## mqnE Aminodeoxyfutalosine synthase in Streptomyces coelicolor [Q8CJT5]

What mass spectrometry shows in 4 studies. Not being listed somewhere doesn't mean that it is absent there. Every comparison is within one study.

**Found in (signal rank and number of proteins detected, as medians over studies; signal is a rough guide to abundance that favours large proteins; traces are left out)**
• cultured cells — no. 610 of 1800 (3 studies, 380 to 950)

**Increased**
• strain 2H1I vs wild type, in Streptomyces coelicolor colonies grown on SFM agar: 2.5× (n=3)
• strain 9H1A vs wild type, in Streptomyces coelicolor colonies grown on SFM agar: 3.4× (n=3)
• strain 9H1B vs wild type, in Streptomyces coelicolor colonies grown on SFM agar: 1.6× (n=3)